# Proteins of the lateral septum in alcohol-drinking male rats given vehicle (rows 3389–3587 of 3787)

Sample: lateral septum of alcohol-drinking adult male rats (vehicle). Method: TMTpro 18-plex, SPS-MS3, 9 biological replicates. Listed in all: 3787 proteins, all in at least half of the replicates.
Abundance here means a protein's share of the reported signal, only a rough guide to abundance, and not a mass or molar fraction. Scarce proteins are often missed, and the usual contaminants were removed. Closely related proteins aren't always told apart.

| symbol | name | share (ppm) |
| --- | --- | --- |
| Sh2b1 | SH2B adapter protein 1 | 14 |
| Pigu | GPI-anchor transamidase component PIGU | 14 |
| Aox1 | Aldehyde oxidase 1 | 14 |
| Sipa1l2 | Signal-induced proliferation-associated 1-like protein 2 | 14 |
| Med22 | Mediator of RNA polymerase II transcription subunit 22 | 14 |
| Mknk1 | MAP kinase-interacting serine/threonine-protein kinase 1 | 14 |
| Tpst1 | Protein-tyrosine sulfotransferase 1 | 14 |
| Selenof | Selenoprotein F | 14 |
| Cdc26 | Anaphase-promoting complex subunit CDC26 | 14 |
| Sh3bp4 | SH3 domain-binding protein 4 | 14 |
| Lrfn3 | Leucine-rich repeat and fibronectin type-III domain-containing protein 3 | 14 |
| Nlgn1 | Neuroligin-1 | 14 |
| Tprkb | EKC/KEOPS complex subunit Tprkb | 14 |
| Rpl37 | Large ribosomal subunit protein eL37 | 14 |
| Brinp2 | BMP/retinoic acid-inducible neural-specific protein 2 | 14 |
| Rbm45 | RNA-binding protein 45 | 14 |
| Gng8 | Guanine nucleotide-binding protein G(I)/G(S)/G(O) subunit gamma-8 | 14 |
| Mpzl1 | Myelin protein zero-like protein 1 | 14 |
| Foxo1 | Forkhead box protein O1 | 14 |
| Mif | Macrophage migration inhibitory factor | 14 |
| Tpp1 | Tripeptidyl-peptidase 1 | 14 |
| Lrfn4 | Leucine-rich repeat and fibronectin type-III domain-containing protein 4 | 14 |
| Rps6kb1 | Ribosomal protein S6 kinase beta-1 | 14 |
| Xiap | E3 ubiquitin-protein ligase XIAP | 14 |
| Atf2 | Cyclic AMP-dependent transcription factor ATF-2 | 14 |
| Smad4 | Mothers against decapentaplegic homolog 4 | 14 |
| Polr3c | DNA-directed RNA polymerase III subunit RPC3 | 14 |
| Rnf130 | E3 ubiquitin-protein ligase RNF130 | 14 |
| Itpr3 | Inositol 1,4,5-trisphosphate-gated calcium channel ITPR3 | 14 |
| Mrpl38 | Large ribosomal subunit protein mL38 | 14 |
| Wdr18 | WD repeat-containing protein 18 | 14 |
| Dixdc1 | Dixin | 14 |
| Igfbp5 | Insulin-like growth factor-binding protein 5 | 14 |
| Specc1l | Cytospin-A | 14 |
| Pan2 | PAN2-PAN3 deadenylation complex catalytic subunit Pan2 | 14 |
| Ugcg | Ceramide glucosyltransferase | 14 |
| Phyhd1 | Phytanoyl-CoA dioxygenase domain-containing protein 1 | 14 |
| Tmed5 | Transmembrane emp24 domain-containing protein 5 | 14 |
| Casp1 | Caspase-1 | 14 |
| Zhx1 | Zinc fingers and homeoboxes protein 1 | 14 |
| Spag1 | Sperm-associated antigen 1 | 14 |
| Xylb | Xylulose kinase | 14 |
| Pld2 | Phospholipase D2 | 14 |
| Mlip | Muscular LMNA-interacting protein | 14 |
| Plpp6 | Polyisoprenoid diphosphate/phosphate phosphohydrolase PLPP6 | 14 |
| Nts | Neurotensin/neuromedin N | 13 |
| Kng1 | Kininogen-1 | 13 |
| Ptp4a2 | Protein tyrosine phosphatase type IVA 2 | 13 |
| Cux1 | Homeobox protein cut-like 1 | 13 |
| Klhl3 | Kelch-like protein 3 | 13 |
| Mical1 | [F-actin]-monooxygenase MICAL1 | 13 |
| Yod1 | Ubiquitin thioesterase OTU1 | 13 |
| Fgfr1 | Fibroblast growth factor receptor 1 | 13 |
| Baalc | Brain and acute leukemia cytoplasmic protein | 13 |
| Xdh | Xanthine dehydrogenase/oxidase | 13 |
| Rnf112 | RING finger protein 112 | 13 |
| Ptprr | Receptor-type tyrosine-protein phosphatase R | 13 |
| Smndc1 | Survival of motor neuron-related-splicing factor 30 | 13 |
| Ythdc1 | YTH domain-containing protein 1 | 13 |
| Chn1 | N-chimaerin | 13 |
| Bud31 | Protein BUD31 homolog | 13 |
| Sharpin | Sharpin | 13 |
| Olfm2 | Noelin-2 | 13 |
| Lipe | Hormone-sensitive lipase | 13 |
| Traf3ip1 | TRAF3-interacting protein 1 | 13 |
| Jak2 | Tyrosine-protein kinase JAK2 | 13 |
| Lpar1 | Lysophosphatidic acid receptor 1 | 13 |
| Zfyve26 | Zinc finger FYVE domain-containing protein 26 | 13 |
| Maco1 | Macoilin | 13 |
| Scrn2 | Secernin-2 | 13 |
| Nfat5 | Nuclear factor of activated T-cells 5 | 13 |
| Homer3 | Homer protein homolog 3 | 13 |
| Zdhhc2 | Palmitoyltransferase ZDHHC2 | 13 |
| Rnf157 | E3 ubiquitin ligase Rnf157 | 13 |
| Lgals5 | Galectin-5 | 12 |
| Usp48 | Ubiquitin carboxyl-terminal hydrolase 48 | 12 |
| P02761 | Major urinary protein | 12 |
| Pmch | Pro-MCH | 12 |
| Thoc6 | THO complex subunit 6 homolog | 12 |
| Ptpn6 | Tyrosine-protein phosphatase non-receptor type 6 | 12 |
| Saraf | Store-operated calcium entry-associated regulatory factor | 12 |
| Txn2 | Thioredoxin, mitochondrial | 12 |
| Man1b1 | Endoplasmic reticulum mannosyl-oligosaccharide 1,2-alpha-mannosidase | 12 |
| Igsf1 | Immunoglobulin superfamily member 1 | 12 |
| Vwa1 | von Willebrand factor A domain-containing protein 1 | 12 |
| Mrc2 | C-type mannose receptor 2 | 12 |
| Tmem209 | Transmembrane protein 209 | 12 |
| Atp2a3 | Sarcoplasmic/endoplasmic reticulum calcium ATPase 3 | 12 |
| Gtf3c1 | General transcription factor 3C polypeptide 1 | 12 |
| Rabac1 | Prenylated Rab acceptor protein 1 | 12 |
| Pla2g15 | Lysosomal phospholipase A and acyltransferase | 12 |
| Dcbld2 | Discoidin, CUB and LCCL domain-containing protein 2 | 12 |
| Ag2 | Uncharacterized protein C11orf96 homolog | 12 |
| Nog | Noggin | 12 |
| Zfyve27 | Protrudin | 12 |
| Cbx7 | Chromobox protein homolog 7 | 12 |
| Tcn2 | Transcobalamin-2 | 12 |
| Fam118b | Protein FAM118B | 12 |
| Tmem38a | Trimeric intracellular cation channel type A | 12 |
| Cdh20 | Cadherin-20 | 11 |
| Rgs7bp | Regulator of G-protein signaling 7-binding protein | 11 |
| Epb41l4b | Band 4.1-like protein 4B | 11 |
| Cstf1 | Cleavage stimulation factor subunit 1 | 11 |
| Ing3 | Inhibitor of growth protein 3 | 11 |
| Mpped2 | Metallophosphoesterase MPPED2 | 11 |
| Smim20 | Small integral membrane protein 20 | 11 |
| St7 | Suppressor of tumorigenicity 7 protein | 11 |
| Abcd2 | ATP-binding cassette sub-family D member 2 | 11 |
| Cds1 | Phosphatidate cytidylyltransferase 1 | 11 |
| Slco1c1 | Solute carrier organic anion transporter family member 1C1 | 11 |
| Tram1 | Translocating chain-associated membrane protein 1 | 11 |
| Rps26 | Small ribosomal subunit protein eS26 | 11 |
| Gtf2b | Transcription initiation factor IIB | 11 |
| Zeb1 | Zinc finger E-box-binding homeobox 1 | 11 |
| Neu1 | Sialidase-1 | 11 |
| Cacna1i | Voltage-dependent T-type calcium channel subunit alpha-1I | 11 |
| Arg2 | Arginase-2, mitochondrial | 11 |
| Grifin | Grifin | 11 |
| Chrm4 | Muscarinic acetylcholine receptor M4 | 11 |
| Tbc1d14 | TBC1 domain family member 14 | 11 |
| Tada3 | Transcriptional adapter 3 | 11 |
| Lgals3bp | Galectin-3-binding protein | 11 |
| Khdrbs3 | KH domain-containing, RNA-binding, signal transduction-associated protein 3 | 11 |
| Abhd17a | Alpha/beta hydrolase domain-containing protein 17A | 11 |
| Slc12a9 | Solute carrier family 12 member 9 | 11 |
| Slc35f6 | Solute carrier family 35 member F6 | 11 |
| Med23 | Mediator of RNA polymerase II transcription subunit 23 | 11 |
| Adra1a | Alpha-1A adrenergic receptor | 11 |
| Gch1 | GTP cyclohydrolase 1 | 11 |
| Ppp1r1a | Protein phosphatase 1 regulatory subunit 1A | 11 |
| Yipf5 | Protein YIPF5 | 11 |
| Tmem132d | Transmembrane protein 132D | 11 |
| Sardh | Sarcosine dehydrogenase, mitochondrial | 11 |
| Nr2c2 | Nuclear receptor subfamily 2 group C member 2 | 10 |
| Ptprc | Receptor-type tyrosine-protein phosphatase C | 10 |
| Slc25a38 | Mitochondrial glycine transporter | 10 |
| Brinp3 | BMP/retinoic acid-inducible neural-specific protein 3 | 10 |
| Zc3h12a | Endoribonuclease ZC3H12A | 10 |
| Noc4l | Nucleolar complex protein 4 homolog | 10 |
| Plod3 | Multifunctional procollagen lysine hydroxylase and glycosyltransferase LH3 | 10 |
| Slc4a7 | Sodium bicarbonate cotransporter 3 | 10 |
| Arl2bp | ADP-ribosylation factor-like protein 2-binding protein | 10 |
| Csdc2 | Cold shock domain-containing protein C2 | 10 |
| Lypd6 | Ly6/PLAUR domain-containing protein 6 | 10 |
| Ccn2 | CCN family member 2 | 10 |
| Ssu72 | RNA polymerase II subunit A C-terminal domain phosphatase SSU72 | 10 |
| Ssh3 | Protein phosphatase Slingshot homolog 3 | 10 |
| Gskip | GSK3B-interacting protein | 9.9 |
| Pja2 | E3 ubiquitin-protein ligase Praja-2 | 9.8 |
| Ikbip | Inhibitor of nuclear factor kappa-B kinase-interacting protein | 9.8 |
| Cyp2j3 | Cytochrome P450 2J3 | 9.7 |
| Irs1 | Insulin receptor substrate 1 | 9.7 |
| Fat3 | Protocadherin Fat 3 | 9.6 |
| Taf6 | Transcription initiation factor TFIID subunit 6 | 9.6 |
| Cobl | Protein cordon-bleu | 9.6 |
| Unc5c | Netrin receptor UNC5C | 9.4 |
| Tep1 | Telomerase protein component 1 | 9.4 |
| Plppr2 | Phospholipid phosphatase-related protein type 2 | 9.3 |
| Prdm2 | PR domain zinc finger protein 2 | 9.3 |
| Pgpep1 | Pyroglutamyl-peptidase 1 | 9.3 |
| Htra1 | Serine protease HTRA1 | 9.2 |
| Ipo13 | Importin-13 | 9.1 |
| Get1 | Guided entry of tail-anchored proteins factor 1 | 9.1 |
| Bfar | Bifunctional apoptosis regulator | 8.9 |
| Capg | Macrophage-capping protein | 8.9 |
| Tctn2 | Tectonic-2 | 8.9 |
| Patj | InaD-like protein | 8.9 |
| Slc38a2 | Sodium-coupled neutral amino acid symporter 2 | 8.8 |
| C1qb | Complement C1q subcomponent subunit B | 8.7 |
| Lgals9 | Galectin-9 | 8.7 |
| Ppp2r2b | Serine/threonine-protein phosphatase 2A 55 kDa regulatory subunit B beta isoform | 8.7 |
| Rnd3 | Rho-related GTP-binding protein RhoE | 8.7 |
| Scg5 | Neuroendocrine protein 7B2 | 8.6 |
| Srd5a3 | Polyprenal reductase | 8.6 |
| Dym | Dymeclin | 8.6 |
| Gria4 | Glutamate receptor 4 | 8.6 |
| Tbpl2 | TATA box-binding protein-like 2 | 8.6 |
| Rab3il1 | Guanine nucleotide exchange factor for Rab-3A | 8.4 |
| Mrfap1 | MORF4 family-associated protein 1 | 8.2 |
| Rgs9 | Regulator of G-protein signaling 9 | 8.2 |
| Inpp4b | Type II inositol 3,4-bisphosphate 4-phosphatase | 8.2 |
| Grik5 | Glutamate receptor ionotropic, kainate 5 | 8.2 |
| Rnf10 | E3 ubiquitin-protein ligase RNF10 | 8.1 |
| Cwc27 | Spliceosome-associated protein CWC27 homolog | 8.1 |
| Snupn | Snurportin-1 | 8.1 |
| Chst1 | Carbohydrate sulfotransferase 1 | 8 |
| Siae | Sialate O-acetylesterase | 7.9 |
| Rab11b | Ras-related protein Rab-11B | 7.9 |
| Mapk14 | Mitogen-activated protein kinase 14 | 7.9 |
| Psen1 | Presenilin-1 | 7.8 |
| Pnoc | Prepronociceptin | 7.8 |
| Ca8 | Carbonic anhydrase-related protein | 7.7 |
| Cdk4 | Cyclin-dependent kinase 4 | 7.7 |
| Lrrc14 | Leucine-rich repeat-containing protein 14 | 7.7 |
| Ulk3 | Serine/threonine-protein kinase ULK3 | 7.7 |
| Slc29a1 | Equilibrative nucleoside transporter 1 | 7.7 |
| Acad11 | Acyl-CoA dehydrogenase family member 11 | 7.7 |
| Dnase2 | Deoxyribonuclease-2-alpha | 7.7 |
| Tle3 | Transducin-like enhancer protein 3 | 7.7 |